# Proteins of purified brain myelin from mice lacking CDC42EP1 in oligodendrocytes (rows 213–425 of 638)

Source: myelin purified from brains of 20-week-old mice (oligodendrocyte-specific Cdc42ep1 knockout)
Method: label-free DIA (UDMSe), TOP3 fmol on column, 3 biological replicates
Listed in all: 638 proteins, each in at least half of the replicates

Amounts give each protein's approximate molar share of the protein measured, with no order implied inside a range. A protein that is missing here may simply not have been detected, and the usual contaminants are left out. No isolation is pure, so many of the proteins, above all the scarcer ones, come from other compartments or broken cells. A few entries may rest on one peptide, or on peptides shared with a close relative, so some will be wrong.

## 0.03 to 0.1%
Abat – 4-aminobutyrate aminotransferase, mitochondrial  known location: mitochondrion
Acat1 – Acetyl-CoA acetyltransferase, mitochondrial  known location: mitochondrion
Acot7 – Cytosolic acyl coenzyme A thioester hydrolase  known location: cytoplasm and cytosol
Actr1a – Alpha-centractin  known location: cytoplasm and cytoskeleton
Adam10 – Disintegrin and metalloproteinase domain-containing protein 10  known location: cell membrane and Golgi
Ahcyl1 – S-adenosylhomocysteine hydrolase-like protein 1  known location: endoplasmic reticulum and cytoplasm
Aldh1a1 – Aldehyde dehydrogenase 1A1  known location: cytoplasm and cytosol
Aldh3b1 – Aldehyde dehydrogenase family 3 member B1  known location: cell membrane
Aldoc – Fructose-bisphosphate aldolase C
Ank3 – Ankyrin-3  known location: cytoplasm and cytoskeleton
Anln – Anillin  known location: nucleus and cytoplasm
Anxa5 – Annexin A5
Arf4 – ADP-ribosylation factor 4  known location: Golgi and membrane
Arf5 – ADP-ribosylation factor 5  known location: Golgi and cytoplasm
Arhgdia – Rho GDP-dissociation inhibitor 1  known location: cytoplasm
Arl8b – ADP-ribosylation factor-like protein 8B  known location: late endosome membrane and lysosome
Ass1 – Argininosuccinate synthase  known location: cytoplasm and cytosol
Atp2b1 – Plasma membrane calcium-transporting ATPase 1  known location: cell membrane and basolateral cell membrane
Atp2b2 – Plasma membrane calcium-transporting ATPase 2  known location: cell membrane and apical cell membrane
Atp5mj – ATP synthase F(0) complex subunit j, mitochondrial  known location: mitochondrion
Atp5mk – ATP synthase F(0) complex subunit k, mitochondrial  known location: mitochondrion
Atp6v1a – V-type proton ATPase catalytic subunit A  known location: cytoplasm and cytosol
Auh – Methylglutaconyl-CoA hydratase, mitochondrial  known location: mitochondrion
Bdh1 – D-beta-hydroxybutyrate dehydrogenase, mitochondrial  known location: mitochondrion
Bsg – Basigin  known location: cell membrane and photoreceptor inner segment
Ca14 – Carbonic anhydrase 14  known location: membrane
Cab39 – Calcium-binding protein 39  known location: cytoplasm
Cab39l – Calcium-binding protein 39-like
Cadm2 – Cell adhesion molecule 2  known location: cell membrane and synapse
Cadm3 – Cell adhesion molecule 3  known location: cell membrane and cell junction
Camk2b – Calcium/calmodulin-dependent protein kinase type II subunit beta  known location: cytoplasm and cytoskeleton
Canx – Calnexin  known location: endoplasmic reticulum and mitochondrion
Cd59a – CD59A glycoprotein  known location: cell membrane and secreted
Cfl2 – Cofilin-2  known location: nucleus and cytoplasm
Cisd1 – CDGSH iron-sulfur domain-containing protein 1  known location: mitochondrion
Cltc – Clathrin heavy chain 1  known location: cytoplasmic vesicle membrane and membrane
Cntn2 – Contactin-2  known location: cell membrane
Cntnap2 – Contactin-associated protein-like 2  known location: membrane and cell projection
Cox5a – Cytochrome c oxidase subunit 5A, mitochondrial  known location: mitochondrion
Cst3 – Cystatin-C  known location: secreted
Ctbp1 – C-terminal-binding protein 1  known location: cytoplasm and nucleus
Cyb5b – Cytochrome b5 type B  known location: mitochondrion
Dlg4 – Disks large homolog 4  known location: cell membrane and postsynaptic density
Dlst – Dihydrolipoyllysine-residue succinyltransferase component of 2-oxoglutarate dehydrogenase complex, mitochondrial  known location: mitochondrion and nucleus
Dnm3 – Dynamin-3  known location: cytoplasm and cytoskeleton
Dpysl5 – Dihydropyrimidinase-related protein 5  known location: cytoplasm
Dsp – Desmoplakin  known location: cell junction and desmosome
Dstn – Destrin
Dusp15 – Dual specificity protein phosphatase 15  known location: cell membrane
Echs1 – Enoyl-CoA hydratase, mitochondrial  known location: mitochondrion
Eci1 – Enoyl-CoA delta isomerase 1, mitochondrial  known location: mitochondrion
Ehd1 – EH domain-containing protein 1  known location: recycling endosome membrane and early endosome membrane
Eno2 – Gamma-enolase  known location: cytoplasm and cell membrane
Epb41l2 – Band 4.1-like protein 2  known location: cytoplasm and cytoskeleton
Epb41l3 – Band 4.1-like protein 3  known location: cytoplasm and cytoskeleton
Fabp5 – Fatty acid-binding protein 5  known location: cytoplasm and nucleus
Fam177a1 – Protein FAM177A1
Fh – Fumarate hydratase, mitochondrial  known location: mitochondrion and cytoplasm
Fhl1 – Four and a half LIM domains protein 1  known location: cytoplasm and nucleus
Fkbp1a – Peptidyl-prolyl cis-trans isomerase FKBP1A  known location: cytoplasm and cytosol
Fxyd7 – FXYD domain-containing ion transport regulator 7  known location: cell membrane
Gap43 – Neuromodulin  known location: cell membrane and cell projection
Gatd3 – Glutamine amidotransferase-like class 1 domain-containing protein 3, mitochondrial  known location: mitochondrion
Gbx2 – Homeobox protein GBX-2  known location: nucleus
Gdi1 – Rab GDP dissociation inhibitor alpha  known location: cytoplasm and Golgi
Gdi2 – Rab GDP dissociation inhibitor beta  known location: cytoplasm and membrane
Gfap – Glial fibrillary acidic protein  known location: cytoplasm
Gjc3 – Gap junction gamma-3 protein  known location: cell membrane and cell junction
Gls – Glutaminase kidney isoform, mitochondrial  known location: mitochondrion and cytoplasm
Glud1 – Glutamate dehydrogenase 1, mitochondrial  known location: mitochondrion and endoplasmic reticulum
Gna11 – Guanine nucleotide-binding protein subunit alpha-11  known location: cell membrane and cytoplasm
Gna13 – Guanine nucleotide-binding protein subunit alpha-13  known location: membrane and melanosome
Gna14 – Guanine nucleotide-binding protein subunit alpha-14
Gnb3 – Guanine nucleotide-binding protein G(I)/G(S)/G(T) subunit beta-3
Gng2 – Guanine nucleotide-binding protein G(I)/G(S)/G(O) subunit gamma-2  known location: cell membrane
Gng3 – Guanine nucleotide-binding protein G(I)/G(S)/G(O) subunit gamma-3  known location: cell membrane
Got1 – Aspartate aminotransferase, cytoplasmic  known location: cytoplasm
Gpr37 – Prosaposin receptor GPR37  known location: cell projection and dendrite
Gpx4 – Phospholipid hydroperoxide glutathione peroxidase GPX4  known location: mitochondrion and cytoplasm
Gsn – Gelsolin  known location: cytoplasm and cytoskeleton
H2ac12 – Histone H2A type 1-H  known location: nucleus and chromosome
H2az1 – Histone H2A.Z  known location: nucleus and chromosome
H2bu2 – H2B.U histone 2  known location: nucleus and chromosome
H4c1 – Histone H4  known location: nucleus and chromosome
Hagh – Hydroxyacylglutathione hydrolase, mitochondrial  known location: mitochondrion and cytoplasm
Hbb-b2 – Hemoglobin subunit beta-2
Hcn2 – Potassium/sodium hyperpolarization-activated cyclic nucleotide-gated channel 2  known location: cell membrane
Hras – GTPase HRas  known location: cell membrane and Golgi
Hsp90aa1 – Heat shock protein HSP 90-alpha  known location: nucleus and cytoplasm
Hsp90ab1 – Heat shock protein HSP 90-beta  known location: cytoplasm and melanosome
Hspa12a – Heat shock 70 kDa protein 12A  known location: cytoplasm and nucleus
Hspa9 – Stress-70 protein, mitochondrial  known location: mitochondrion and nucleus
Hspd1 – 60 kDa heat shock protein, mitochondrial  known location: mitochondrion
Idh3g – Isocitrate dehydrogenase [NAD] subunit gamma 1, mitochondrial  known location: mitochondrion
Immt – MICOS complex subunit Mic60  known location: mitochondrion
Kcna1 – Potassium voltage-gated channel subfamily A member 1  known location: cell membrane and cell projection
Kras – GTPase KRas  known location: cell membrane and endomembrane system
Krt18 – Keratin, type I cytoskeletal 18  known location: nucleus and cytoplasm
Lancl1 – Glutathione S-transferase LANCL1  known location: cytoplasm and cell membrane
Lap3 – Cytosol aminopeptidase  known location: cytoplasm
Ldhb – L-lactate dehydrogenase B chain  known location: cytoplasm and mitochondrion
Lgi1 – Leucine-rich glioma-inactivated protein 1  known location: secreted and synapse
Llgl1 – Lethal(2) giant larvae protein homolog 1  known location: early endosome membrane and Golgi
Lsamp – Limbic system-associated membrane protein  known location: cell membrane
Ly6h – Lymphocyte antigen 6H  known location: cell membrane
Macrod1 – ADP-ribose glycohydrolase MACROD1  known location: nucleus
Map1a – Microtubule-associated protein 1A  known location: cytoplasm and cytoskeleton
Map6 – Microtubule-associated protein 6  known location: cytoplasm and cytoskeleton
Mapk1 – Mitogen-activated protein kinase 1  known location: cytoplasm and cytoskeleton
Mapt – Microtubule-associated protein tau  known location: cytoplasm and cytosol
Mdh1 – Malate dehydrogenase, cytoplasmic  known location: cytoplasm and cytosol
Mpc2 – Mitochondrial pyruvate carrier 2  known location: mitochondrion
Msn – Moesin  known location: cell membrane and cytoplasm
Mtch2 – Mitochondrial carrier homolog 2  known location: mitochondrion
Myadm – Myeloid-associated differentiation marker  known location: membrane
Ncam2 – Neural cell adhesion molecule 2  known location: cell membrane
Ndufa10 – NADH dehydrogenase [ubiquinone] 1 alpha subcomplex subunit 10, mitochondrial  known location: mitochondrion
Ndufa12 – NADH dehydrogenase [ubiquinone] 1 alpha subcomplex subunit 12  known location: mitochondrion
Ndufa13 – NADH dehydrogenase [ubiquinone] 1 alpha subcomplex subunit 13  known location: mitochondrion and nucleus
Ndufa2 – NADH dehydrogenase [ubiquinone] 1 alpha subcomplex subunit 2  known location: mitochondrion
Ndufa5 – NADH dehydrogenase [ubiquinone] 1 alpha subcomplex subunit 5  known location: mitochondrion
Ndufa6 – NADH dehydrogenase [ubiquinone] 1 alpha subcomplex subunit 6  known location: mitochondrion
Ndufa9 – NADH dehydrogenase [ubiquinone] 1 alpha subcomplex subunit 9, mitochondrial  known location: mitochondrion
Ndufb10 – NADH dehydrogenase [ubiquinone] 1 beta subcomplex subunit 10  known location: mitochondrion
Ndufb11 – NADH dehydrogenase [ubiquinone] 1 beta subcomplex subunit 11, mitochondrial  known location: mitochondrion
Ndufb4 – NADH dehydrogenase [ubiquinone] 1 beta subcomplex subunit 4  known location: mitochondrion
Ndufb5 – NADH dehydrogenase [ubiquinone] 1 beta subcomplex subunit 5, mitochondrial  known location: mitochondrion
Ndufb7 – NADH dehydrogenase [ubiquinone] 1 beta subcomplex subunit 7  known location: mitochondrion
Ndufb8 – NADH dehydrogenase [ubiquinone] 1 beta subcomplex subunit 8, mitochondrial  known location: mitochondrion
Ndufb9 – NADH dehydrogenase [ubiquinone] 1 beta subcomplex subunit 9  known location: mitochondrion
Ndufs3 – NADH dehydrogenase [ubiquinone] iron-sulfur protein 3, mitochondrial  known location: mitochondrion
Ndufs4 – NADH dehydrogenase [ubiquinone] iron-sulfur protein 4, mitochondrial  known location: mitochondrion
Ndufs7 – NADH dehydrogenase [ubiquinone] iron-sulfur protein 7, mitochondrial  known location: mitochondrion
Ndufs8 – NADH dehydrogenase [ubiquinone] iron-sulfur protein 8, mitochondrial  known location: mitochondrion
Ndufv1 – NADH dehydrogenase [ubiquinone] flavoprotein 1, mitochondrial  known location: mitochondrion
Ndufv2 – NADH dehydrogenase [ubiquinone] flavoprotein 2, mitochondrial  known location: mitochondrion
Nipsnap1 – Protein NipSnap homolog 1  known location: mitochondrion
Nptn – Neuroplastin  known location: cell membrane and postsynaptic density
Ogdh – 2-oxoglutarate dehydrogenase complex component E1  known location: mitochondrion and nucleus
Omg – Oligodendrocyte-myelin glycoprotein  known location: cell membrane
Oxct1 – Succinyl-CoA:3-ketoacid coenzyme A transferase 1, mitochondrial  known location: mitochondrion
Padi2 – Protein-arginine deiminase type-2  known location: cytoplasm
Pafah1b1 – Platelet-activating factor acetylhydrolase IB subunit beta  known location: cytoplasm and cytoskeleton
Pcmt1 – Protein-L-isoaspartate(D-aspartate) O-methyltransferase  known location: cytoplasm and cytosol
Pebp1 – Phosphatidylethanolamine-binding protein 1  known location: cytoplasm
Pfkl – ATP-dependent 6-phosphofructokinase, liver type  known location: cytoplasm
Pfkm – ATP-dependent 6-phosphofructokinase, muscle type  known location: cytoplasm and cell projection
Phb1 – Prohibitin 1  known location: mitochondrion and nucleus
Phb2 – Prohibitin-2  known location: mitochondrion and cytoplasm
Phgdh – D-3-phosphoglycerate dehydrogenase
Pip4k2a – Phosphatidylinositol 5-phosphate 4-kinase type-2 alpha  known location: cell membrane and nucleus
Plcb1 – 1-phosphatidylinositol 4,5-bisphosphate phosphodiesterase beta-1  known location: nucleus and cytoplasm
Plekhb1 – Pleckstrin homology domain-containing family B member 1  known location: membrane and cytoplasm
Ppp1cb – Serine/threonine-protein phosphatase PP1-beta catalytic subunit  known location: cytoplasm and nucleus
Prdx3 – Thioredoxin-dependent peroxide reductase, mitochondrial  known location: mitochondrion and cytoplasm
Prkaca – cAMP-dependent protein kinase catalytic subunit alpha  known location: cytoplasm and cell membrane
Psap – Prosaposin  known location: secreted and lysosome
Psat1 – Phosphoserine aminotransferase
Rab14 – Ras-related protein Rab-14  known location: recycling endosome and early endosome membrane
Rab18 – Ras-related protein Rab-18  known location: endoplasmic reticulum and Golgi
Rab1a – Ras-related protein Rab-1A  known location: Golgi and endoplasmic reticulum
Rab1b – Ras-related protein Rab-1B  known location: cytoplasm and membrane
Rab2a – Ras-related protein Rab-2A  known location: endoplasmic reticulum and melanosome
Rab5a – Ras-related protein Rab-5A  known location: cell membrane and early endosome membrane
Rab5c – Ras-related protein Rab-5C  known location: cell membrane and early endosome membrane
Rab7a – Ras-related protein Rab-7a  known location: cytoplasmic vesicle and phagosome membrane
Ran – GTP-binding nuclear protein Ran  known location: nucleus and cytoplasm
Rap1b – Ras-related protein Rap-1b  known location: cell membrane and cytoplasm
Rap2a – Ras-related protein Rap-2a  known location: midbody and cell projection
Rdx – Radixin  known location: cell membrane and cytoplasm
Rida – 2-iminobutanoate/2-iminopropanoate deaminase  known location: cytoplasm and nucleus
S100b – Protein S100-B  known location: cytoplasm and nucleus
Sdha – Succinate dehydrogenase [ubiquinone] flavoprotein subunit, mitochondrial  known location: mitochondrion
Sdhb – Succinate dehydrogenase [ubiquinone] iron-sulfur subunit, mitochondrial  known location: mitochondrion
Septin11 – Septin-11  known location: cytoplasm and cytoskeleton
Septin2 – Septin-2  known location: cytoplasm and cytoskeleton
Sfxn3 – Sideroflexin-3  known location: mitochondrion
Sfxn5 – Sideroflexin-5  known location: mitochondrion
Sirpa – Tyrosine-protein phosphatase non-receptor type substrate 1  known location: membrane
Slc1a3 – Excitatory amino acid transporter 1  known location: cell membrane
Slc25a11 – Mitochondrial 2-oxoglutarate/malate carrier protein  known location: mitochondrion
Slc25a13 – Electrogenic aspartate/glutamate antiporter SLC25A13, mitochondrial  known location: mitochondrion
Slc2a1 – Solute carrier family 2, facilitated glucose transporter member 1  known location: cell membrane and photoreceptor inner segment
Slc3a2 – Amino acid transporter heavy chain SLC3A2  known location: apical cell membrane and cell membrane
Slc44a2 – Choline transporter-like protein 2  known location: cell membrane and mitochondrion
Slc6a1 – Sodium- and chloride-dependent GABA transporter 1  known location: cell membrane and presynapse
Slc6a9 – Sodium- and chloride-dependent glycine transporter 1  known location: cell membrane
Stx1a – Syntaxin-1A  known location: cytoplasmic vesicle and secretory vesicle
Stxbp6 – Syntaxin-binding protein 6  known location: cytoplasm and membrane
Sucla2 – Succinate--CoA ligase [ADP-forming] subunit beta, mitochondrial  known location: mitochondrion
Suclg1 – Succinate--CoA ligase [ADP/GDP-forming] subunit alpha, mitochondrial  known location: mitochondrion
Syp – Synaptophysin  known location: cytoplasmic vesicle and secretory vesicle
Syt1 – Synaptotagmin-1  known location: cytoplasmic vesicle and secretory vesicle membrane
Tagln3 – Transgelin-3
Tjp2 – Tight junction protein 2  known location: cell junction and adherens junction
Tnr – Tenascin-R  known location: secreted and extracellular space
Tomm70 – Mitochondrial import receptor subunit TOM70  known location: mitochondrion
Tpi1 – Triosephosphate isomerase  known location: cytoplasm
Tubal3 – Tubulin alpha chain-like 3  known location: cytoplasm and cytoskeleton
Tubb2b – Tubulin beta-2B chain  known location: cytoplasm and cytoskeleton
Tubb6 – Tubulin beta-6 chain  known location: cytoplasm and cytoskeleton
Ube2d3 – Ubiquitin-conjugating enzyme E2 D3  known location: cell membrane and endosome membrane
Ube2n – Ubiquitin-conjugating enzyme E2 N  known location: nucleus and cytoplasm
Ube2v2 – Ubiquitin-conjugating enzyme E2 variant 2
Uqcr10 – Cytochrome b-c1 complex subunit 9  known location: mitochondrion
Uqcrq – Cytochrome b-c1 complex subunit 8  known location: mitochondrion
Usp24 – Ubiquitin carboxyl-terminal hydrolase 24
Vamp3 – Vesicle-associated membrane protein 3  known location: early endosome membrane and recycling endosome membrane
Vat1 – Synaptic vesicle membrane protein VAT-1 homolog  known location: cytoplasm and mitochondrion
Vcp – Transitional endoplasmic reticulum ATPase  known location: cytoplasm and cytosol
Vsnl1 – Visinin-like protein 1
Wdr1 – WD repeat-containing protein 1  known location: cytoplasm and cytoskeleton
Ywhab – 14-3-3 protein beta/alpha  known location: cytoplasm and melanosome